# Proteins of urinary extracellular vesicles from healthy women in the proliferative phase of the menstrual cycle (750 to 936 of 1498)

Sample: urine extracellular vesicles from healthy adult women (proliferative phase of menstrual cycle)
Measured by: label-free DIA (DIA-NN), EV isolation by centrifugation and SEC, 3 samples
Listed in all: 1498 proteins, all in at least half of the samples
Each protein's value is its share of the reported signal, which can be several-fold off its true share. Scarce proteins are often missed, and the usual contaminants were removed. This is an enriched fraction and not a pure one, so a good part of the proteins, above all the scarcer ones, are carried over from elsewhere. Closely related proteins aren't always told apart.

SYTL2, Synaptotagmin-like protein 2: 95 ppm, seen in 2 of 3, annotated in: cytoplasm and cell membrane
ITGB1BP1, Integrin beta-1-binding protein 1: 95 ppm, annotated in: nucleus and cytoplasm
NCSTN, Nicastrin: 95 ppm, annotated in: membrane and cytoplasmic vesicle membrane
RNASE7, Ribonuclease 7: 94 ppm, seen in 2 of 3, annotated in: secreted
PCTP, Phosphatidylcholine transfer protein: 93 ppm, seen in 2 of 3, annotated in: cytoplasm
ALOXE3, Hydroperoxide isomerase ALOXE3: 93 ppm, seen in 2 of 3, annotated in: cytoplasm
PKN2, Serine/threonine-protein kinase N2: 93 ppm, annotated in: cytoplasm and nucleus
RAP1B, Ras-related protein Rap-1b: 93 ppm, seen in 2 of 3, annotated in: cell membrane and cytoplasm
PDE8B, High affinity cAMP-specific and IBMX-insensitive 3',5'-cyclic phosphodiesterase 8B: 93 ppm, seen in 2 of 3
CEP104, Centrosomal protein of 104 kDa: 92 ppm, annotated in: cell projection and cilium
TWF1, Twinfilin-1: 92 ppm, seen in 2 of 3, annotated in: cytoplasm and cytoskeleton
UPK1B, Uroplakin-1b: 92 ppm, annotated in: membrane
RIDA, 2-iminobutanoate/2-iminopropanoate deaminase: 92 ppm, seen in 2 of 3, annotated in: cytoplasm and nucleus
RAB34, Ras-related protein Rab-34: 92 ppm, seen in 2 of 3, annotated in: cytoplasm and Golgi
GART, Trifunctional purine biosynthetic protein adenosine-3: 91 ppm, seen in 2 of 3
KALRN, Kalirin: 91 ppm, annotated in: cytoplasm and cytoskeleton
PLEKHF1, Pleckstrin homology domain-containing family F member 1: 91 ppm, annotated in: nucleus and cytoplasm
TRIM47, E3 ubiquitin-protein ligase TRIM47: 91 ppm, seen in 2 of 3, annotated in: cytoplasm and nucleus
LAMTOR1, Ragulator complex protein LAMTOR1: 91 ppm, seen in 2 of 3, annotated in: lysosome and late endosome membrane
GNG10, Guanine nucleotide-binding protein G(I)/G(S)/G(O) subunit gamma-10: 90 ppm, seen in 2 of 3, annotated in: cell membrane
ACO1, Cytoplasmic aconitate hydratase: 90 ppm, annotated in: cytoplasm and cytosol
YWHAQ, 14-3-3 protein theta: 89 ppm, seen in 2 of 3, annotated in: cytoplasm
CYS1, Cystin-1: 89 ppm, seen in 2 of 3, annotated in: cell projection and cilium membrane
EFEMP1, EGF-containing fibulin-like extracellular matrix protein 1: 89 ppm, annotated in: secreted and extracellular space
EPPK1, Epiplakin: 88 ppm, annotated in: cytoplasm and cytoskeleton
FABP1, Fatty acid-binding protein, liver: 88 ppm, seen in 2 of 3, annotated in: cytoplasm
VAMP8, Vesicle-associated membrane protein 8: 88 ppm, seen in 2 of 3, annotated in: lysosome and early endosome membrane
ABHD17C, Alpha/beta hydrolase domain-containing protein 17C: 88 ppm, annotated in: recycling endosome membrane and cell projection
HSPA5, Endoplasmic reticulum chaperone BiP: 87 ppm, annotated in: endoplasmic reticulum and melanosome
SERPINF1, Pigment epithelium-derived factor: 87 ppm, seen in 2 of 3, annotated in: secreted and melanosome
CTDSP2, Carboxy-terminal domain RNA polymerase II polypeptide A small phosphatase 2: 87 ppm, seen in 2 of 3, annotated in: nucleus
RAB2A, Ras-related protein Rab-2A: 87 ppm, seen in 2 of 3, annotated in: endoplasmic reticulum and melanosome
VDAC1, Non-selective voltage-gated ion channel VDAC1: 87 ppm, annotated in: mitochondrion and cell membrane
GSR, Glutathione reductase, mitochondrial: 87 ppm, seen in 2 of 3, annotated in: mitochondrion and cytoplasm
STK26, Serine/threonine-protein kinase 26: 87 ppm, annotated in: cytoplasm and Golgi
WBP2, WW domain-binding protein 2: 87 ppm, seen in 2 of 3, annotated in: cytoplasm and nucleus
PKD1, Polycystin-1: 86 ppm, annotated in: cell membrane and cell projection
BBOX1, Gamma-butyrobetaine dioxygenase: 86 ppm, annotated in: cytoplasm
PLPBP, Pyridoxal phosphate homeostasis protein: 86 ppm, seen in 2 of 3
PRKCI, Protein kinase C iota type: 86 ppm, annotated in: cytoplasm and membrane
OSCAR, Osteoclast-associated immunoglobulin-like receptor: 85 ppm, seen in 2 of 3, annotated in: secreted and cell membrane
HINT3, Adenosine 5'-monophosphoramidase HINT3: 85 ppm, seen in 2 of 3, annotated in: cytoplasm and nucleus
ATRN, Attractin: 84 ppm, seen in 2 of 3, annotated in: cell membrane and secreted
ARHGAP1, Rho GTPase-activating protein 1: 84 ppm, seen in 2 of 3, annotated in: cytoplasm
CST6, Cystatin-M: 84 ppm, annotated in: secreted
SEMA5A, Semaphorin-5A: 84 ppm, annotated in: membrane
LY6G6C, Lymphocyte antigen 6 complex locus protein G6c: 83 ppm, annotated in: cell membrane
WWP1, NEDD4-like E3 ubiquitin-protein ligase WWP1: 83 ppm, seen in 2 of 3, annotated in: cytoplasm and cell membrane
ABI2, Abl interactor 2: 83 ppm, seen in 2 of 3, annotated in: cytoplasm and nucleus
RBBP9, Serine hydrolase RBBP9: 83 ppm, seen in 2 of 3
KHK, Ketohexokinase: 82 ppm
S100A10, Protein S100-A10: 82 ppm, seen in 2 of 3
SLPI, Antileukoproteinase: 82 ppm, annotated in: secreted
PLAU, Urokinase-type plasminogen activator: 82 ppm, seen in 2 of 3, annotated in: secreted
SERPINA3, Alpha-1-antichymotrypsin: 81 ppm, annotated in: secreted
HPRT1, Hypoxanthine-guanine phosphoribosyltransferase: 80 ppm, seen in 2 of 3, annotated in: cytoplasm
SMAD5, Mothers against decapentaplegic homolog 5: 80 ppm, seen in 2 of 3, annotated in: cytoplasm and nucleus
ATIC, Bifunctional purine biosynthesis protein ATIC: 80 ppm, seen in 2 of 3, annotated in: cytoplasm and cytosol
CSPG4, Chondroitin sulfate proteoglycan 4: 80 ppm, annotated in: cell membrane and apical cell membrane
MYO5B, Unconventional myosin-Vb: 80 ppm, annotated in: cytoplasm
CAPN6, Calpain-6: 79 ppm, seen in 2 of 3, annotated in: cytoplasm and perinuclear region
LTF, Lactotransferrin: 79 ppm, annotated in: secreted and cytoplasmic granule
MOB1B/MOB1A, MOB kinase activator 1B: 79 ppm, seen in 2 of 3, annotated in: cytoplasm and nucleus
SCRN1, Secernin-1: 79 ppm, seen in 2 of 3, annotated in: cytoplasm
GNS, N-acetylglucosamine-6-sulfatase: 79 ppm, annotated in: lysosome
RAB6A, Ras-related protein Rab-6A: 79 ppm, seen in 2 of 3, annotated in: Golgi and cytoplasmic vesicle
YWHAH, 14-3-3 protein eta: 79 ppm, seen in 2 of 3
UPK3B, Uroplakin-3b: 79 ppm, seen in 2 of 3, annotated in: cell membrane
TFG, Protein TFG: 79 ppm, seen in 2 of 3, annotated in: endoplasmic reticulum
DAG1, Dystroglycan 1: 79 ppm, seen in 2 of 3, annotated in: secreted and extracellular space
PSMA1, Proteasome subunit alpha type-1: 78 ppm, annotated in: cytoplasm and nucleus
ATP6V1C2, V-type proton ATPase subunit C 2: 78 ppm, seen in 2 of 3
PCYOX1, Prenylcysteine oxidase 1: 78 ppm, annotated in: lysosome
TOM1, Target of Myb1 membrane trafficking protein: 78 ppm, seen in 2 of 3, annotated in: cytoplasm and endosome membrane
CARMIL1, F-actin-uncapping protein LRRC16A: 78 ppm, seen in 2 of 3, annotated in: cytoplasm and cytoskeleton
APLP2, Amyloid beta precursor like protein 2: 78 ppm, annotated in: cell membrane and nucleus
MYO6, Unconventional myosin-VI: 77 ppm, annotated in: Golgi and nucleus
RPS8, Small ribosomal subunit protein eS8: 77 ppm, annotated in: cytoplasm and membrane
FTCD, Formimidoyltransferase-cyclodeaminase: 77 ppm, annotated in: cytoplasm and cytosol
PSMA7, Proteasome subunit alpha type-7: 77 ppm, annotated in: cytoplasm and nucleus
CIB1, Calcium and integrin-binding protein 1: 77 ppm, seen in 2 of 3, annotated in: membrane and cell membrane
PSKH1, Serine/threonine-protein kinase H1: 76 ppm, seen in 2 of 3, annotated in: Golgi and cytoplasm
LXN, Latexin: 76 ppm, seen in 2 of 3, annotated in: cytoplasm
SLC12A2, Solute carrier family 12 member 2: 76 ppm, seen in 2 of 3, annotated in: basolateral cell membrane
BTBD7, BTB/POZ domain-containing protein 7: 75 ppm, seen in 2 of 3, annotated in: nucleus
MUC4, Mucin-4: 75 ppm, annotated in: cell membrane and secreted
SLC5A12, Sodium-coupled monocarboxylate transporter 2: 75 ppm, seen in 2 of 3, annotated in: apical cell membrane
UMAD1, UBAP1-MVB12-associated (UMA)-domain containing protein 1: 74 ppm, seen in 2 of 3
APPL2, DCC-interacting protein 13-beta: 74 ppm, seen in 2 of 3, annotated in: early endosome membrane and nucleus
NCK2, Cytoplasmic protein NCK2: 74 ppm, annotated in: cytoplasm and endoplasmic reticulum
ARHGAP12, Rho GTPase-activating protein 12: 74 ppm
SORD, Sorbitol dehydrogenase: 74 ppm, annotated in: mitochondrion and cell projection
RPS13, Small ribosomal subunit protein uS15: 74 ppm, annotated in: cytoplasm and nucleus
PHACTR4, Phosphatase and actin regulator 4: 74 ppm, seen in 2 of 3, annotated in: cytoplasm and cell projection
RAB22A, Ras-related protein Rab-22A: 73 ppm, seen in 2 of 3, annotated in: endosome membrane and cell membrane
GPD1L, Glycerol-3-phosphate dehydrogenase 1-like protein: 73 ppm, seen in 2 of 3, annotated in: cytoplasm
VPS25, Vacuolar protein-sorting-associated protein 25: 73 ppm, seen in 2 of 3, annotated in: cytoplasm and endosome membrane
CPN2, Carboxypeptidase N subunit 2: 73 ppm, seen in 2 of 3, annotated in: secreted
ARMC9, LisH domain-containing protein ARMC9: 73 ppm, seen in 2 of 3, annotated in: cytoplasm and cytoskeleton
SRGAP3, SLIT-ROBO Rho GTPase-activating protein 3: 73 ppm, seen in 2 of 3
DNAJB2, DnaJ homolog subfamily B member 2: 72 ppm, seen in 2 of 3, annotated in: cytoplasm and nucleus
NEURL3, E3 ubiquitin-protein ligase NEURL3: 72 ppm, seen in 2 of 3, annotated in: cytoplasm
MUC21, Mucin-21: 72 ppm, annotated in: cell membrane
NPC2, NPC intracellular cholesterol transporter 2: 72 ppm, annotated in: secreted and endoplasmic reticulum
C3, Complement C3: 72 ppm, annotated in: secreted and cell surface
HLA-DRA, HLA class II histocompatibility antigen, DR alpha chain: 72 ppm, seen in 2 of 3, annotated in: cell membrane and endoplasmic reticulum
PDIA3, Protein disulfide-isomerase A3: 72 ppm, annotated in: endoplasmic reticulum and melanosome
PPIL1, Peptidyl-prolyl cis-trans isomerase-like 1: 72 ppm, seen in 2 of 3, annotated in: nucleus
LYPLAL1, Lysophospholipase-like protein 1: 71 ppm, seen in 2 of 3, annotated in: cytoplasm and cytosol
DMBT1, Scavenger receptor cysteine-rich domain-containing protein DMBT1: 71 ppm, annotated in: secreted
MAT2A, S-adenosylmethionine synthase isoform type-2: 71 ppm
ACP3, Prostatic acid phosphatase: 71 ppm, seen in 2 of 3, annotated in: secreted and cell membrane
GCA, Grancalcin: 71 ppm, seen in 2 of 3, annotated in: cytoplasm and cytoplasmic granule membrane
PCMT1, Protein-L-isoaspartate(D-aspartate) O-methyltransferase: 70 ppm, seen in 2 of 3, annotated in: cytoplasm and cytosol
CEACAM1, Cell adhesion molecule CEACAM1: 70 ppm, seen in 2 of 3, annotated in: cell membrane and lateral cell membrane
ADH1C, Alcohol dehydrogenase 1C: 70 ppm, seen in 2 of 3, annotated in: cytoplasm
UBE2L3, Ubiquitin-conjugating enzyme E2 L3: 69 ppm, seen in 2 of 3, annotated in: nucleus and cytoplasm
SERINC1, Serine incorporator 1: 69 ppm, annotated in: endoplasmic reticulum
DYRK2, Dual specificity tyrosine-phosphorylation-regulated kinase 2: 69 ppm, seen in 2 of 3, annotated in: cytoplasm and nucleus
PSMB7, Proteasome subunit beta type-7: 69 ppm, annotated in: cytoplasm and nucleus
CD46, Membrane cofactor protein: 69 ppm, seen in 2 of 3, annotated in: cytoplasmic vesicle and secretory vesicle
NEU2, Sialidase-2: 68 ppm, seen in 2 of 3, annotated in: cytoplasm and cytosol
ANXA9, Annexin A9: 68 ppm
BOLA2, BolA-like protein 2: 68 ppm, seen in 2 of 3, annotated in: cytoplasm and nucleus
RNF13, E3 ubiquitin-protein ligase RNF13: 68 ppm, seen in 2 of 3, annotated in: endoplasmic reticulum and late endosome membrane
PLS1, Plastin-1: 68 ppm, seen in 2 of 3, annotated in: cytoplasm and cell projection
GRTP1, Growth hormone-regulated TBC protein 1: 68 ppm, seen in 2 of 3
IGKV2-28/IGKV2D-28, Immunoglobulin kappa variable 2-28: 68 ppm, seen in 2 of 3, annotated in: secreted and cell membrane
TMSB10, Thymosin beta-10: 67 ppm, seen in 2 of 3, annotated in: cytoplasm and cytoskeleton
CD81, CD81 antigen: 67 ppm, seen in 2 of 3, annotated in: cell membrane and basolateral cell membrane
ITM2C, Integral membrane protein 2C: 67 ppm, seen in 2 of 3, annotated in: lysosome and cell membrane
NID1, Nidogen-1: 67 ppm, seen in 2 of 3, annotated in: secreted and extracellular space
TALDO1, Transaldolase: 67 ppm, annotated in: nucleus and cytoplasm
ARHGDIB, Rho GDP-dissociation inhibitor 2: 67 ppm, seen in 2 of 3, annotated in: cytoplasm and cytosol
MFGE8, Lactadherin: 67 ppm, annotated in: membrane and secreted
KIRREL1, Kin of IRRE-like protein 1: 67 ppm, seen in 2 of 3, annotated in: cell membrane
PPP1CC, Serine/threonine-protein phosphatase PP1-gamma catalytic subunit: 67 ppm, seen in 2 of 3, annotated in: cytoplasm and nucleus
CAPNS1, Calpain small subunit 1: 67 ppm, annotated in: cytoplasm and cell membrane
F11, Coagulation factor XI: 67 ppm, annotated in: secreted
PCBP2, Poly(rC)-binding protein 2: 67 ppm, seen in 2 of 3, annotated in: nucleus and cytoplasm
PIN1, Peptidyl-prolyl cis-trans isomerase NIMA-interacting 1: 67 ppm, seen in 2 of 3, annotated in: nucleus and cytoplasm
PAFAH1B2, Platelet-activating factor acetylhydrolase IB subunit alpha2: 66 ppm, seen in 2 of 3, annotated in: cytoplasm
DDX3X, ATP-dependent RNA helicase DDX3X: 66 ppm, annotated in: cell membrane and nucleus
CAP1, Adenylyl cyclase-associated protein 1: 66 ppm, seen in 2 of 3, annotated in: cell membrane
TACSTD2, Tumor-associated calcium signal transducer 2: 66 ppm, annotated in: membrane
B4GAT1, Beta-1,4-glucuronyltransferase 1: 66 ppm, annotated in: Golgi
STAT3, Signal transducer and activator of transcription 3: 66 ppm, seen in 2 of 3, annotated in: cytoplasm and nucleus
PPP1R16A, Protein phosphatase 1 regulatory subunit 16A: 66 ppm, seen in 2 of 3, annotated in: cell membrane
TNFAIP2, Tumor necrosis factor alpha-induced protein 2: 66 ppm, seen in 2 of 3
RRAS, Ras-related protein R-Ras: 65 ppm, annotated in: cell membrane
CC2D1B, Coiled-coil and C2 domain-containing protein 1B: 65 ppm, seen in 2 of 3, annotated in: nucleus
PLA2R1, Secretory phospholipase A2 receptor: 65 ppm, annotated in: cell membrane and secreted
RPS26/RPS26P11, Small ribosomal subunit protein eS26: 65 ppm, annotated in: cytoplasm and cytosol
SFN, 14-3-3 protein sigma: 65 ppm, annotated in: cytoplasm and nucleus
ILK, Scaffold protein ILK: 65 ppm, seen in 2 of 3, annotated in: cell junction and focal adhesion
ARF6, ADP-ribosylation factor 6: 64 ppm, annotated in: cytoplasm and cytosol
SNX12, Sorting nexin-12: 64 ppm, seen in 2 of 3, annotated in: membrane
PPP2R1A, Serine/threonine-protein phosphatase 2A 65 kDa regulatory subunit A alpha isoform: 64 ppm, seen in 2 of 3, annotated in: cytoplasm and nucleus
GLTP, Glycolipid transfer protein: 64 ppm, seen in 2 of 3, annotated in: cytoplasm
UBXN6, UBX domain-containing protein 6: 64 ppm, seen in 2 of 3, annotated in: cytoplasm and cytosol
VIL1, Villin-1: 64 ppm, seen in 2 of 3, annotated in: cytoplasm and cytoskeleton
ANKFY1, Rabankyrin-5: 64 ppm, seen in 2 of 3, annotated in: cytoplasm and endosome membrane
CTDSPL, CTD small phosphatase-like protein: 63 ppm, seen in 2 of 3, annotated in: nucleus
GLUL, Glutamine synthetase: 63 ppm, annotated in: cytoplasm and cytosol
DDC, Aromatic-L-amino-acid decarboxylase: 63 ppm
CCT3, T-complex protein 1 subunit gamma: 63 ppm, annotated in: cytoplasm
CD58, Lymphocyte function-associated antigen 3: 63 ppm, annotated in: cell membrane
TXNL1, Thioredoxin-like protein 1: 63 ppm, seen in 2 of 3, annotated in: cytoplasm and nucleus
JAM3, Junctional adhesion molecule C: 63 ppm, seen in 2 of 3, annotated in: cell membrane and cell junction
SMIM24, Small integral membrane protein 24: 63 ppm, annotated in: membrane
CCS, Copper chaperone for superoxide dismutase: 63 ppm, seen in 2 of 3, annotated in: cytoplasm
SH3GLB2, Endophilin-B2: 62 ppm, seen in 2 of 3, annotated in: cytoplasm
VCP, Transitional endoplasmic reticulum ATPase: 62 ppm, annotated in: cytoplasm and cytosol
PLEKHF2, Pleckstrin homology domain-containing family F member 2: 62 ppm, annotated in: early endosome membrane and endoplasmic reticulum
S100A2, Protein S100-A2: 62 ppm, seen in 2 of 3
ATP6V1G3, V-type proton ATPase subunit G 3: 62 ppm, seen in 2 of 3
TOGARAM1, TOG array regulator of axonemal microtubules protein 1: 62 ppm, seen in 2 of 3, annotated in: cell projection and cilium
DNAJC5, DnaJ homolog subfamily C member 5: 62 ppm, seen in 2 of 3, annotated in: cytoplasm and cytosol
PNP, Purine nucleoside phosphorylase: 62 ppm, seen in 2 of 3, annotated in: cytoplasm
ARHGEF10L, Rho guanine nucleotide exchange factor 10-like protein: 62 ppm, annotated in: cytoplasm
ASL, Argininosuccinate lyase: 62 ppm, seen in 2 of 3
FHL1, Four and a half LIM domains protein 1: 62 ppm, seen in 2 of 3, annotated in: cytoplasm and nucleus
PKD2, Polycystin-2: 62 ppm, annotated in: cell projection and cilium membrane
PTPN21, Tyrosine-protein phosphatase non-receptor type 21: 62 ppm, seen in 2 of 3, annotated in: cytoplasm and cytoskeleton
LCK, Tyrosine-protein kinase Lck: 61 ppm, annotated in: cell membrane and cytoplasm
SH3KBP1, SH3 domain-containing kinase-binding protein 1: 61 ppm, seen in 2 of 3, annotated in: cytoplasm and cytoskeleton
GSTO1, Glutathione S-transferase omega-1: 61 ppm, seen in 2 of 3, annotated in: cytoplasm and cytosol